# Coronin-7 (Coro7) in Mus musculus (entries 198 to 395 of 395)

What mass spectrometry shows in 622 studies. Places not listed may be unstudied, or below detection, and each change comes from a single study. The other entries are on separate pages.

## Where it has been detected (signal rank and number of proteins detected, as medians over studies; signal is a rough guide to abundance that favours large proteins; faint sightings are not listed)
- cortical GFP-negative cells: #2100 of 4700 (1 study)
- medial prefrontal cortex: #1500 of 2400 (1 study)
- right atrium: #2300 of 5500 (2 studies, 2200 to 2400)
- somites: #2700 of 7500 (1 study)
- sublingual gland: #1900 of 3900 (1 study)
- dentate gyrus granule cell layer: #1900 of 3700 (1 study)
- left atrium: #2300 of 5300 (2 studies, 2100 to 2400)
- neocortex: #2300 of 5100 (1 study)
- cortico-hippocampal neurons: #2000 of 3800 (1 study)
- skin: #1600 of 2700 (3 studies, 1400 to 2600)
- LM3 cells: #2400 of 5800 (1 study)
- spermatogonia: #2700 of 7300 (1 study)
- brainstem: #2200 of 5000 (2 studies)
- cerebellum: #2200 of 4500 (8 studies, middle half 1900 to 2500)
- anterior presomitic mesoderm: #2800 of 7500 (1 study)
- skin fibroblasts: #2400 of 5400 (1 study)
- intestinal organoids: #2200 of 4600 (3 studies, 1700 to 2200)
- muscle stem cells: #2500 of 5900 (2 studies, 2100 to 2900)
- soleus muscle: #2300 of 5000 (3 studies, 2300 to 2900)
- cortical neurons: #2500 of 5800 (6 studies, 1400 to 3000)
- fibroblasts: #3000 of 7900 (1 study)
- stomach: #2900 of 7700 (3 studies, 2600 to 3100)
- right ventricle: #2300 of 4900 (2 studies, 2200 to 2400)
- blood plasma: #1600 of 2400 (1 study)
- cultured hippocampal neurons: #2300 of 4400 (1 study)
- cardiac outflow tract: #2700 of 6200 (1 study)
- left ventricle: #2400 of 4900 (3 studies, 2200 to 2500)
- thoracic aorta: #3100 of 7900 (1 study)
- CLU177 cells: #2200 of 4100 (1 study)
- skeletal muscle: #2200 of 3800 (7 studies, 1400 to 3100)
- quadriceps muscle: #2400 of 4700 (2 studies, 2100 to 2700)
- heart left ventricle: #2500 of 5000 (3 studies, 2200 to 2800)
- full-grown oocytes: #2000 of 3200 (2 studies, 1300 to 2700)
- pancreatic ductal adenocarcinoma xenograft (Homo sapiens with Mus musculus): #1900 of 2800 (1 study)
- ventral tegmental area: #2000 of 3200 (1 study)
- RAW264.7 cells (Mus musculus with Streptococcus suis): #1900 of 2800 (1 study)
- cortical cultures: #2300 of 4200 (1 study)
- lens: #2000 of 3100 (2 studies)
- forepaw: #2100 of 3500 (1 study)
- iKras PDAC cells: #2600 of 5100 (1 study)
- brain endothelial cells: #2500 of 4900 (4 studies, 1300 to 3600)
- submandibular gland: #2300 of 3900 (1 study)
- lung fibroblasts: #3100 of 7100 (1 study)
- neural stem cells: #2400 of 4000 (3 studies, 990 to 3100)
- cortical cultures (Mus musculus with Human alphaherpesvirus 1): #2400 of 4100 (1 study)
- aorta: #2500 of 4600 (2 studies, 2500 to 2600)
- circle of Willis: #2400 of 4000 (1 study)
- spinal cord: #2200 of 3500 (3 studies, 960 to 2300)
- cardiomyocytes: #2900 of 5800 (2 studies, 2000 to 3700)
- head: #3000 of 5800 (1 study)
- gastrocnemius muscle: #2500 of 4100 (3 studies, 2300 to 2800)
- mIMCD-3 cells: #2800 of 5100 (2 studies, 2800 to 2900)
- heart: #2700 of 4800 (17 studies, middle half 2000 to 3000)
- E0771 cells: #3100 of 6000 (1 study)
- CGR8 cells: #3100 of 6000 (1 study)
- spermatocytes: #3400 of 7000 (1 study)
- C2C12 myotubes: #2900 of 4700 (2 studies, 1600 to 4100)
- embryonic stem cells: #3100 of 5500 (14 studies, middle half 2200 to 3300)
- gastric epithelial cells: #2800 of 4400 (1 study)
- hepatoma cells: #3900 of 8600 (1 study)
- testis: #4000 of 8900 (2 studies, 3500 to 4500)
- hepatocytes: #3400 of 6600 (3 studies, 2200 to 4500)
- pancreatic cancer cells: #3600 of 7100 (1 study)
- LLC cells: #3200 of 5500 (1 study)
- Hepa 1-6 cells: #3800 of 7800 (1 study)
- spinal cord stem cell cultures: #3800 of 7700 (1 study)
- MEF cells: #3100 of 5100 (1 study)
- pancreatic epithelial cells: #3200 of 5400 (1 study)
- liver-recruited macrophages: #3000 of 4600 (1 study)
- spinal cord neural stem cells: #3300 of 5400 (1 study)
- gastruloids: #3200 of 5000 (1 study)
- pluripotent stem cells: #3900 of 7000 (1 study)
- colon (Mus musculus with Citrobacter rodentium): #3200 of 4700 (1 study)
- lung adenocarcinoma cells: #3500 of 5500 (1 study)
- round spermatids: #3900 of 7000 (1 study)
- embryonic fibroblasts: #4100 of 6800 (9 studies, middle half 4100 to 4400)
- primary myoblasts: #3900 of 6000 (1 study)
- hippocampal graft (Homo sapiens with Mus musculus): #4500 of 7600 (1 study)
- C2C12 cells: #4700 of 7200 (1 study)
- mammary xenograft tumor (Homo sapiens with Mus musculus): #5600 of 8300 (1 study)

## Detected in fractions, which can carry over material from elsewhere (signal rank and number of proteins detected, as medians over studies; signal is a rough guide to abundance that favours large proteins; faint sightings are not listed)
- T-cell blasts, T-cell immunological synaptosomes: #150 of 3300 (1 study)
- bone marrow, cytoplasm: #300 of 7300 (1 study)
- bone marrow neutrophils, neutrophil extracellular traps: #240 of 4600 (1 study)
- bone marrow neutrophils, neutrophil extracellular traps (Mus musculus with SFTS virus): #320 of 4200 (1 study)
- brain and spinal cord, myelin: #480 of 4400 (1 study)
- MH-S cells, extracellular vesicles: #620 of 4300 (1 study)
- lung, extracellular vesicles: #630 of 3600 (1 study)
- hippocampus, cytosol: #980 of 7800 (1 study)
- bone marrow, membranes: #1000 of 8500 (1 study)
- T-cell blasts, exosomes: #660 of 3500 (1 study)
- mesothelial cells, cytosol: #780 of 4200 (1 study)
- cerebral cortex, cytosol: #1200 of 8200 (1 study)
- gonadal white adipocytes, culture medium: #1100 of 6900 (1 study)
- cerebral cortex, synaptoneurosomes: #1300 of 8600 (1 study)
- liver, extracellular matrix: #800 of 2800 (1 study)
- small intestinal epithelial cells, cytosol: #1100 of 4900 (1 study)
- liver, post-nuclear supernatant: #960 of 3800 (1 study)
- cancer-associated fibroblasts, culture medium: #920 of 3400 (1 study)
- gastrocnemius muscle, soluble fraction: #1200 of 4300 (1 study)
- heart left ventricle, soluble fraction: #1500 of 5500 (1 study)
- liver, cytoplasm: #1700 of 6600 (1 study)
- brain microvessels, microvascular fragments: #2400 of 9100 (1 study)
- lung, nuclear extract: #2200 of 7400 (1 study)

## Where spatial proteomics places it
- cytosol: E14TG2a cells
- cytoplasm: liver

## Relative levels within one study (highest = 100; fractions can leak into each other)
- thymus 100, spleen 98, lung 31
- 4-cell embryo 100, 8-cell embryo 94, late 2-cell embryo 93, late 1-cell embryo 93, down to blastocyst 41
- bone marrow 100, spleen 67, brain 42, small intestine 41, down to heart 17
- paw skin 100, dorsal root ganglion 83, sciatic nerve 77, dorsal spinal cord 32
- fractions of neural stem cells: cytosol 100, whole 61, nucleus 19

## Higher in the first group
- trametinib plus nintedanib (3 days) vs untreated — secreted proteins in concentrated culture supernatant of mouse 9091 pancreatic cancer cells — 3.2-fold (n=3)
- trametinib plus nintedanib (7 days) vs untreated — secreted proteins in concentrated culture supernatant of mouse 9091 pancreatic cancer cells — 2.7-fold (n=3)
- rapamycin vs no rapamycin, both with anti-IgM + anti-CD40 + IL-4 — primary B cells from mouse lymph nodes, activated in culture — 1.7-fold (n=3)
- MYCi361 vs untreated, both activated — primary B cells from mouse lymph nodes — 1.5-fold (n=3)
- FOXO inhibitor vs none, both with L-carnitine under mTOR inhibitor for 5 days — single pre-implantation mouse embryos — 1.8-fold (n=5)
- CpG ODN 1668 vs vehicle control — CD8+ T cells from mouse spleen expanded ex vivo — 1.5-fold (n=5)
- Clpp knockout vs control, both with non-targeting siRNA — immortalized mouse embryonic fibroblasts — quantified only in CLPP KO (n=3)
- Clpp knockout plus Lonp1 knockdown vs control — immortalized mouse embryonic fibroblasts — quantified only in CLPP KO + LONP1 KD (n=3)
- 8 weeks high-fat diet vs 8 weeks regular chow — epididymal visceral white adipose tissue of mice — 5.2-fold (n=5)
- 4 weeks high-fat diet then 4 weeks chow vs 8 weeks regular chow — epididymal visceral white adipose tissue of mice — 6.2-fold (n=5)
- 72 h vs 0 h — mouse embryonic stem cell-derived gastruloids — 1.6-fold (n=3)
- 96 h vs 0 h — mouse embryonic stem cell-derived gastruloids — 2-fold (n=3)
- 120 h vs 0 h — mouse embryonic stem cell-derived gastruloids — 2.1-fold (n=3)
- heterozygous Chchd10 mutant knock-in vs wild type — heart tissue of mice — 1.4-fold (n=4)
- day 4 neutrophils vs day 0 progenitors, control cells — neutrophils differentiated from mouse Hoxb8 cells for 4 days vs mouse Hoxb8 cell-derived progenitors, before differentiation — 2-fold (n=3)
- differentiated enterocyte-like state (Wnt inhibition with IWP-2) vs crypt-like state (Wnt stimulation with CHIR99021) — mini-gut organoids grown from mouse Lgr5+ intestinal stem cells in Matrigel — 2.8-fold (n=3)
- differentiated (Wnt inhibition, IWP-2) vs crypt-like (Wnt stimulation, CHIR99021) — mini-gut organoids grown in Matrigel from mouse Lgr5+ intestinal stem cells — 2.8-fold (n=3)
- ethanol vs untreated, in wild-type cells — mouse kidney medullary (KM) cells — 2.4-fold (n=3)
- Apc/Smad4 intestinal cancer cachexia vs wild-type littermates, females — liver of C57BL/6N-background mice — 1.3-fold (n=2)
- SEKI melanoma xenograft cachexia vs tumour-free controls, females — liver of BALB/c nude mice — 1.4-fold (n=2)
- high-fat diet vs regular chow diet, 6 months — liver of Ldlr-deficient mice — 2.1-fold (n=6)
- 32 °C vs 37 °C, both in 350 mOsm/l medium — quiescent primary lung fibroblasts from mice, grown to confluence in culture — 1.3-fold (n=2)
- 4F mini-oocytes (day 21) vs in vivo fully grown oocytes — oocyte-like cells (mini-oocytes) induced in culture from mouse embryonic stem cells vs fully grown oocytes collected from ovaries of mice — 2.4-fold (n=3)
- 8F mini-oocytes (day 21) vs in vivo fully grown oocytes — oocyte-like cells (mini-oocytes) induced in culture from mouse embryonic stem cells vs fully grown oocytes collected from ovaries of mice — 1.6-fold (n=3)
- postnatal day 10 vs day 5 — oocytes isolated from mouse ovaries — 2.2-fold (n=6)
- postnatal day 15 vs day 10 — oocytes isolated from mouse ovaries — 1.6-fold (n=6)
- beta-cell Vps41 knockout vs floxed control — pancreatic islets of female mice — 1.8-fold (n=3)
- IFN-γ activation vs resting — phagosomes isolated from RAW264.7 mouse macrophages — 1.8-fold (n=3)
- round spermatids vs late diplotene spermatocytes — sorted male germ cells from mouse testis — 2.2-fold (n=3)
- skin incision vs sham — skin of mice — 1.5-fold (n=3)
- 4 weeks vs 1 week of age — spleen of C57BL/6J mice — 1.7-fold (n=10)
- Mov10l1 conditional knockout vs littermate control — testes of adult mice — 2.5-fold (n=5)

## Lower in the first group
- LPS + IL-4 stimulation vs naive — primary B cells from mouse lymph nodes, activated in culture — 1.8-fold (n=3)
- activated vs naive — primary B cells from mouse lymph nodes — 2.4-fold (n=3)
- LPS and IL-4 (24 h) vs naive — CD19+ B cells sorted from lymph nodes of adult C57BL/6 mice — 1.8-fold (n=3)
- anti-CD40 + IL-4 (40 h) vs naive — B cells purified from lymph nodes of adult C57BL/6 mice — 2.3-fold (n=3)
- anti-IgM (40 h) vs naive — B cells purified from lymph nodes of adult C57BL/6 mice — 2.6-fold (n=3)
- anti-IgM + anti-CD40 (40 h) vs naive — B cells purified from lymph nodes of adult C57BL/6 mice — 3.2-fold (n=3)
- anti-IgM + anti-CD40 + IL-4 (40 h) vs naive — B cells purified from lymph nodes of adult C57BL/6 mice — 4.4-fold (n=3)
- anti-IgM + IL-4 (40 h) vs naive — B cells purified from lymph nodes of adult C57BL/6 mice — 3.6-fold (n=3)
- Compound 27 Elovl1 inhibitor (7 days) vs vehicle — membrane fraction of bone marrow cells from INR leukemic mice co-cultured with bone marrow endothelial cells — 1.5-fold (n=3)
- Cct8 knockout vs wild type, resting — naive CD4 T cells sorted from lymph nodes of mice — 2.3-fold (n=3)
- CD3/CD28 activation for 24 h vs non-stimulated, empty vector — primary CD4+ T cells from mice transduced with an empty vector — 1.9-fold (n=4)
- CD3/CD28 activation for 48 h vs non-stimulated, empty vector — primary CD4+ T cells from mice transduced with an empty vector — 2.2-fold (n=4)
- CD3/CD28 stimulation for 48 h vs not stimulated, Foxk1 knockout — CD8+ T cells from wild-type mice — 4.3-fold (n=4)
- neonatal vs normal-hearing adult — cochleae of male BALB/c mice vs cochleae of adult male BALB/c mice — 2.2-fold (n=3)
- wild-type C. rodentium-attached cells (6 dpi) vs uninfected — EpCAM+ colonic epithelial cells sorted from distal colon of C57BL/6 mice — 2.1-fold (n=3)
- CRM12 C. rodentium-attached cells (6 dpi) vs uninfected — EpCAM+ colonic epithelial cells sorted from distal colon of C57BL/6 mice — 2-fold (n=3)
- CYLD-deficient vs wild-type, day 4 of reprogramming — mouse embryonic fibroblasts and early iPSC colonies during reprogramming with Yamanaka factors — 1.9-fold (n=3)
- 48 h of epiblast-like cell induction vs untreated — mouse embryonic stem cells (E14TG2a) differentiated towards epiblast-like cells — 1.8-fold (n=4)
- serum/LIF steady state vs 2iL ground state — mouse E14Tg2a embryonic stem cells — 2.8-fold (n=3)
- epiblast-like stem cells (72 h) vs 2iL ground state — mouse E14Tg2a embryonic stem cells — 2-fold (n=3)
- 2iL to serum/LIF for 1 day vs 2iL — mouse E14Tg2a embryonic stem cells — 1.7-fold (n=3)
- 2iL to serum/LIF for 3 days vs 2iL — mouse E14Tg2a embryonic stem cells — 2.3-fold (n=3)
- 2iL to serum/LIF for 7 days vs 2iL — mouse E14Tg2a embryonic stem cells — 1.7-fold (n=3)
- LPS (24 h) vs untreated — immortalized mouse macrophages (wild type) — 1.5-fold (n=3)
- wild-type Citrobacter rodentium infection vs uninfected — intestinal epithelial cells isolated from the colon of mice — 1.4-fold (n=2)
- DEN-induced tumor vs saline-treated liver — mitochondria isolated from liver of adult C3H/HeJ mice — 2.9-fold (n=8)
- DEN-induced tumor vs nontumor tissue of DEN-treated mice — mitochondria isolated from liver of adult C3H/HeJ mice — 2-fold (n=9)
- low arginine vs normal arginine medium, both with DMSO — mouse MBEC4 brain microvascular endothelial cells — 1.5-fold (n=3)
- osmotic stress (sucrose 450 mosm/L, 24 h) vs control medium, both mock transfected — mouse embryonic fibroblast (MEF) cells — 2-fold (n=5)
- 24 h activation with anti-CD3/CD28 vs resting, young mice — naive CD4+ T cells purified from spleens of mice — 2.3-fold (n=3)
- early pachytene vs zygotene spermatocytes — sorted male germ cells from mouse testis — 1.5-fold (n=3)
- early diplotene vs late pachytene spermatocytes — sorted male germ cells from mouse testis — 1.6-fold (n=3)
- hypoxia vs normoxia, wild type — murine T cells — 1.6-fold (n=4)

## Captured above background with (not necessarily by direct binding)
- astrocyte TurboID pull-down vs tdTomato control pull-down, both PBS-injected — streptavidin pull-downs of biotinylated proteins from cortex of adult mice with astrocyte-specific AAV expression — 6.1-fold (n=3)
- astrocyte TurboID pull-down vs tdTomato control pull-down, both LPS-injected — streptavidin pull-downs of biotinylated proteins from cortex of adult mice with astrocyte-specific AAV expression — 7-fold (n=3)
- TH-Cre;Rosa26-TurboID biotinylated-protein pull-down vs wild-type without TurboID — streptavidin pull-downs from brainstem of adult mice — 2.5-fold (n=3)
- PSD-targeted TurboID vs no TurboID — streptavidin pull-downs from somatosensory cortex of Tlx3-Cre mice (layer 5 IT neurons) — 3.2-fold (n=2)

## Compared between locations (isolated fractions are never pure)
- MoVes vs large EVs — extracellular vesicles from mouse 4T1 breast cancer cells — 2.5-fold lower (n=3)
- GFP-positive interneurons vs GFP-negative cells, both sham — Mus musculus — 2.2-fold lower (n=6)
- dorsal spinal cord vs dorsal root ganglia — Mus musculus — 2.6-fold lower (n=6)
- heart vs skeletal muscle — Mus musculus — 2.1-fold lower (n=4)
- abscess vs cortex, 4 days post infection — Mus musculus — 2.6-fold higher (n=3)
- mesangial cells vs endothelial cells — Mus musculus — 1.7-fold lower (n=5)
- nucleus vs whole cell input — mouse neural stem cells — 2.9-fold lower (n=4)
- nucleus vs cytosol — mouse neural stem cells — 5.2-fold lower (n=4)
- sorted mast cells vs total peritoneal exudate cells — Mus musculus — 5.7-fold higher (n=6)
- pDC vs cDC2 — Mus musculus — 1.8-fold higher (n=4)
- preCFU-E vs preMegE, both wild type — Mus musculus — 2.3-fold lower (n=3)
- TIS vs parental cell lysate — Mus musculus T-cell blasts — 11-fold higher (n=3)
- TIS vs parental cell lysate — Mus musculus T-cell blasts — 7.6-fold higher (n=3)
- exosomes vs parental cell lysate — Mus musculus T-cell blasts — 2.5-fold higher (n=3)
- CD8+ vs CD4+ T-cell blast lysate — Mus musculus T-cell blasts — 1.7-fold lower (n=3)

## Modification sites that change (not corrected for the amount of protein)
- S459 phosphorylation (Q9D2V7): antimycin A vs untreated, both insulin-stimulated — mouse 3T3-L1 adipocytes differentiated in culture — 8.4-fold higher (n=4)
- S459 phosphorylation (Q9D2V7): antimycin A vs untreated, both unstimulated — mouse 3T3-L1 adipocytes differentiated in culture — 8.6-fold higher (n=4)
- S459 phosphorylation (Q9D2V7): pilocarpine-induced status epilepticus vs mock treatment, both 4 h after, diazepam given to both — hippocampus of adult male C57BL/6N mice — 1.5-fold higher (n=4)
- S912 phosphorylation (Q9D2V7): etoposide (0.5 µM, 4 h) vs untreated — mouse embryonic stem cells grown in SILAC medium — 1.7-fold lower (n=2)